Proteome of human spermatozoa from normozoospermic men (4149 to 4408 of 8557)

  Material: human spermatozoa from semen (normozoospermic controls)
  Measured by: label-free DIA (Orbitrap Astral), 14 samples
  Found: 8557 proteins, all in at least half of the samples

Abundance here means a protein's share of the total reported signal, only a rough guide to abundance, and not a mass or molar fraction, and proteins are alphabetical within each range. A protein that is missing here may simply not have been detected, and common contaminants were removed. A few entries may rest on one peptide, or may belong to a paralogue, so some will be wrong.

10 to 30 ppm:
gene	protein name
AARS2	Alanine--tRNA ligase, mitochondrial
ABCA5	Cholesterol transporter ABCA5
ABR	Active breakpoint cluster region-related protein
ACBD5	Acyl-CoA-binding domain-containing protein 5
ADAM18	Disintegrin and metalloproteinase domain-containing protein 18
ADPRM	Manganese-dependent ADP-ribose/CDP-alcohol diphosphatase
AGO1	Protein argonaute-1
AIRIM	AFG2-interacting ribosome maturation factor
AKAP10	A-kinase anchor protein 10, mitochondrial
ALG3	Dol-P-Man:Man(5)GlcNAc(2)-PP-Dol alpha-1,3-mannosyltransferase
ANAPC2	Anaphase-promoting complex subunit 2
APAF1	Apoptotic protease-activating factor 1
ARFGAP3	ADP-ribosylation factor GTPase-activating protein 3
ARIH2	E3 ubiquitin-protein ligase ARIH2
ARMC1	Armadillo repeat-containing protein 1
ASAP3	Arf-GAP with SH3 domain, ANK repeat and PH domain-containing protein 3
ASPSCR1	Tether containing UBX domain for GLUT4
ATG2B	Autophagy-related protein 2 homolog B
ATP2B1	Plasma membrane calcium-transporting ATPase 1
BANK1	B-cell scaffold protein with ankyrin repeats
BCAN	Brevican core protein
BLTP3B	Bridge-like lipid transfer protein family member 3B
C3orf33	Protein C3orf33
C5AR1	C5a anaphylatoxin chemotactic receptor 1
C6orf136	Uncharacterized protein C6orf136
C9	Complement component C9
CARTPT	Cocaine- and amphetamine-regulated transcript protein
CASP3	Caspase-3
CASP9	Caspase-9
CASTOR2	Cytosolic arginine sensor for mTORC1 subunit 2
CATSPER4	Cation channel sperm-associated protein 4
CCDC47	PAT complex subunit CCDC47
CCN3	CCN family member 3
CDC23	Cell division cycle protein 23 homolog
CDK1	Cyclin-dependent kinase 1
CEP112	Centrosomal protein of 112 kDa
CEP192	Centrosomal protein of 192 kDa
CHMP6	Charged multivesicular body protein 6
CIB1	Calcium and integrin-binding protein 1
CISD3	CDGSH iron-sulfur domain-containing protein 3, mitochondrial
CLASP1	CLIP-associating protein 1
CLPSL2	Colipase-like protein 2
CNBD1	Cyclic nucleotide-binding domain-containing protein 1
CNNM4	Metal transporter CNNM4
CNTN2	Contactin-2
COA1	Cytochrome c oxidase assembly factor 1 homolog
COLEC12	Collectin-12
CPT1C	Palmitoyl thioesterase CPT1C
CRADD	Death domain-containing protein CRADD
CSNK1G2	Casein kinase I isoform gamma-2
CSNK2A2IP	Casein kinase II subunit alpha'-interacting protein
CSRP1	Cysteine and glycine-rich protein 1
CT47C1	Cancer/testis antigen family 47 member C1
CTBS	Di-N-acetylchitobiase
CTSC	Dipeptidyl peptidase 1
CTSL	Procathepsin L
CYBA	Cytochrome b-245 light chain
DDX39B	Spliceosome RNA helicase DDX39B
DDX43	Probable ATP-dependent RNA helicase DDX43
DDX60	Probable ATP-dependent RNA helicase DDX60
DENND2D	DENN domain-containing protein 2D
DENND4C	DENN domain-containing protein 4C
DHCR24	Delta(24)-sterol reductase
DHX57	Putative ATP-dependent RNA helicase DHX57
DLGAP4	Disks large-associated protein 4
DNAJC7	DnaJ homolog subfamily C member 7
DNASE1L1	Deoxyribonuclease-1-like 1
DNHD1	Dynein heavy chain domain-containing protein 1
DUSP23	Dual specificity protein phosphatase 23
DYRK1A	Dual specificity tyrosine-phosphorylation-regulated kinase 1A
EFHD2	EF-hand domain-containing protein D2
EIF1	Eukaryotic translation initiation factor 1
ELMO3	Engulfment and cell motility protein 3
EML3	Echinoderm microtubule-associated protein-like 3
EXOSC4	Exosome complex component RRP41
FAM135B	Protein FAM135B
FGB	Fibrinogen beta chain
FRYL	Protein furry homolog-like
FUCA2	Plasma alpha-L-fucosidase
GABARAP	Gamma-aminobutyric acid receptor-associated protein
GABARAPL2	Gamma-aminobutyric acid receptor-associated protein-like 2
GEMIN2	Gem-associated protein 2
GGA1	ADP-ribosylation factor-binding protein GGA1
GGCX	Vitamin K-dependent gamma-carboxylase
GM2A	Ganglioside GM2 activator
GNL3	Guanine nucleotide-binding protein-like 3
GOLGA8IP	Putative golgin subfamily A member 8I
H6PD	GDH/6PGL endoplasmic bifunctional protein
HK3	Hexokinase-3
HLA-DPA1	HLA class II histocompatibility antigen, DP alpha 1 chain
HMGCS2	Hydroxymethylglutaryl-CoA synthase, mitochondrial
IFIT5	Interferon-induced protein with tetratricopeptide repeats 5
IFITM1	Interferon-induced transmembrane protein 1
INPP5A	Inositol polyphosphate-5-phosphatase A
INPP5K	Inositol polyphosphate 5-phosphatase K
IQCH	IQ domain-containing protein H
IRAK4	Interleukin-1 receptor-associated kinase 4
JAKMIP3	Janus kinase and microtubule-interacting protein 3
KIF21A	Kinesin-like protein KIF21A
KIF2A	Kinesin-like protein KIF2A
KIF2B	Kinesin-like protein KIF2B
KYAT1	Kynurenine--oxoglutarate transaminase 1
LAMA4	Laminin subunit alpha-4
LAMTOR3	Ragulator complex protein LAMTOR3
LIG3	DNA ligase 3
LIMCH1	LIM and calponin homology domains-containing protein 1
LIMD1	LIM domain-containing protein 1
LMNTD1	Lamin tail domain-containing protein 1
LPIN2	Phosphatidate phosphatase LPIN2
LRRC36	Leucine-rich repeat-containing protein 36
MAP1LC3B2/MAP1LC3B	Microtubule-associated protein 1 light chain 3 beta 2
MAP4K4	Mitogen-activated protein kinase kinase kinase kinase 4
MAPRE3	Microtubule-associated protein RP/EB family member 3
MAT1A	S-adenosylmethionine synthase isoform type-1
MAVS	Mitochondrial antiviral-signaling protein
MBOAT2	Membrane-bound glycerophospholipid O-acyltransferase 2
MEX3B	RNA-binding protein MEX3B
MFSD6	Major facilitator superfamily domain-containing protein 6
MORN2	MORN repeat-containing protein 2
MRE11	Double-strand break repair protein MRE11
MRPS7	Small ribosomal subunit protein uS7m
MTDH	Protein LYRIC
MTFP1	Mitochondrial fission process protein 1
MYD88	Myeloid differentiation primary response protein MyD88
MYH7	Myosin-7
MYO9B	Unconventional myosin-IXb
NDUFC1	NADH dehydrogenase [ubiquinone] 1 subunit C1, mitochondrial
NEMF	Ribosome quality control complex subunit NEMF
NFKB1	Nuclear factor NF-kappa-B p105 subunit
NOXRED1	NADP-dependent oxidoreductase domain-containing protein 1
NPIPA7/NPIPA8	Nuclear pore complex-interacting protein family member A7
NRXN3	Neurexin-3-beta
NUP50	Nuclear pore complex protein Nup50
P3R3URF	PIK3R3 upstream open reading frame protein
PAK2	Serine/threonine-protein kinase PAK 2
PANK3	Pantothenate kinase 3
PBK	Lymphokine-activated killer T-cell-originated protein kinase
PCARE	Photoreceptor cilium actin regulator
PDCL3	Phosducin-like protein 3
PDE2A	cGMP-dependent 3',5'-cyclic phosphodiesterase
PHYHIP	Phytanoyl-CoA hydroxylase-interacting protein
PIK3C3	Phosphatidylinositol 3-kinase catalytic subunit type 3
PLD3	5'-3' exonuclease PLD3
POLR2A	DNA-directed RNA polymerase II subunit RPB1
POLR2B	DNA-directed RNA polymerase II subunit RPB2
PPIH	Peptidyl-prolyl cis-trans isomerase H
PPP1R13L	RelA-associated inhibitor
PPP1R3D	Protein phosphatase 1 regulatory subunit 3D
PPP3R1	Calcineurin subunit B type 1
PRKCZ	Protein kinase C zeta type
PRKD1	Serine/threonine-protein kinase D1
PRPF19	Pre-mRNA-processing factor 19
PSMG3	Proteasome assembly chaperone 3
PTGS1	Prostaglandin G/H synthase 1
PTK2	Focal adhesion kinase 1
PUSL1	tRNA pseudouridine synthase-like 1
RAB33B	Ras-related protein Rab-33B
RAB3B	Ras-related protein Rab-3B
RAB43	Ras-related protein Rab-43
RAB6A	Ras-related protein Rab-6A
RALGPS1	Ras-specific guanine nucleotide-releasing factor RalGPS1
RARRES1	Retinoic acid receptor responder protein 1
RBCK1	RanBP-type and C3HC4-type zinc finger-containing protein 1
RBM14	RNA-binding protein 14
RBM46	Probable RNA-binding protein 46
RETSAT	All-trans-retinol 13,14-reductase
RFK	Riboflavin kinase
RFX4	Transcription factor RFX4
RGL2	Ral guanine nucleotide dissociation stimulator-like 2
RHCG	Ammonium transporter Rh type C
RIMOC1	RAB7A-interacting MON1-CCZ1 complex subunit 1
RPS24	Small ribosomal subunit protein eS24
RXYLT1	Ribitol-5-phosphate xylosyltransferase 1
S100A12	Protein S100-A12
S1PR3	Sphingosine 1-phosphate receptor 3
SAT2	Thialysine N-epsilon-acetyltransferase
SBF1	Myotubularin-related protein 5
SCAMP1	Secretory carrier-associated membrane protein 1
SCAMP5	Secretory carrier-associated membrane protein 5
SCD	Stearoyl-CoA desaturase
SCUBE2	Signal peptide, CUB and EGF-like domain-containing protein 2
SELENOK	Selenoprotein K
SELENOO	Protein adenylyltransferase SelO, mitochondrial
SEPHS2	Selenide, water dikinase 2
SEPSECS	O-phosphoseryl-tRNA(Sec) selenium transferase
SERPINB5	Serpin B5
SFT2D1	Vesicle transport protein SFT2A
SH2D4A	SH2 domain-containing protein 4A
SHH	Sonic hedgehog protein
SHROOM2	Protein Shroom2
SIDT1	SID1 transmembrane family member 1
SLC25A46	Mitochondrial outer membrane protein SLC25A46
SLC38A10	Solute carrier family 38 member 10
SLC38A9	Neutral amino acid transporter 9
SLC41A3	Solute carrier family 41 member 3
SLC9C1	Solute carrier family 9 member C1
SMAP2	Stromal membrane-associated protein 2
SMC3	Structural maintenance of chromosomes protein 3
SMIM13	Small integral membrane protein 13
SMPDL3B	Acid sphingomyelinase-like phosphodiesterase 3b
SNRPA	U1 small nuclear ribonucleoprotein A
SNRPD2	Small nuclear ribonucleoprotein Sm D2
SNX18	Sorting nexin-18
SPANXN3	Sperm protein associated with the nucleus on the X chromosome N3
SPATS1	Spermatogenesis-associated serine-rich protein 1
SRRT	Serrate RNA effector molecule homolog
SSX2IP	Afadin- and alpha-actinin-binding protein
STK16	Serine/threonine-protein kinase 16
STMN1	Stathmin
STON1	Stonin-1
STXBP1	Syntaxin-binding protein 1
STXBP6	Syntaxin-binding protein 6
SUGCT	Succinyl-CoA:glutarate CoA-transferase
SUGP2	SURP and G-patch domain-containing protein 2
SURF1	Surfeit locus protein 1
SYS1	Protein SYS1 homolog
TC2N	Tandem C2 domains nuclear protein
TCTN2	Tectonic-2
TIMM10	Mitochondrial import inner membrane translocase subunit Tim10
TIMM23	Mitochondrial import inner membrane translocase subunit Tim23
TMEM101	Transmembrane protein 101
TMEM164	Transmembrane protein 164
TMEM231	Transmembrane protein 231
TMEM238	Transmembrane protein 238
TMEM262	Cation channel sperm-associated auxiliary subunit TMEM262
TMEM263	Transmembrane protein 263
TMEM270	Transmembrane protein 270
TMEM41A	Transmembrane protein 41A
TMEM67	Meckelin
TMF1	TATA element modulatory factor
TNFAIP6	Tumor necrosis factor-inducible gene 6 protein
TOR2A	Torsin-2A
TP53I3	Quinone oxidoreductase PIG3
TPD52L1	Tumor protein D53
TPM1	Tropomyosin alpha-1 chain
TRAPPC11	Trafficking protein particle complex subunit 11
TRAPPC12	Trafficking protein particle complex subunit 12
TRAPPC9	Trafficking protein particle complex subunit 9
TRIM24	Transcription intermediary factor 1-alpha
TSPAN6	Tetraspanin-6
TTC8	Tetratricopeptide repeat protein 8
TXNDC16	Thioredoxin domain-containing protein 16
TXNDC9	Thioredoxin domain-containing protein 9
U2AF1	Splicing factor U2AF 35 kDa subunit
U2AF2	Splicing factor U2AF 65 kDa subunit
UBIAD1	UbiA prenyltransferase domain-containing protein 1
UFM1	Ubiquitin-fold modifier 1
UPF2	Regulator of nonsense transcripts 2
USP32	Ubiquitin carboxyl-terminal hydrolase 32
USP8	Ubiquitin carboxyl-terminal hydrolase 8
VILL	Villin-like protein
WASH3P/WASH2P	Putative WAS protein family homolog 3
WDR18	WD repeat-containing protein 18
WDR41	WD repeat-containing protein 41
WDR44	WD repeat-containing protein 44
WWP1	NEDD4-like E3 ubiquitin-protein ligase WWP1
XRRA1	X-ray radiation resistance-associated protein 1
YIPF1	Protein YIPF1
ZC3HAV1	Zinc finger CCCH-type antiviral protein 1
ZNF610	Zinc finger protein 610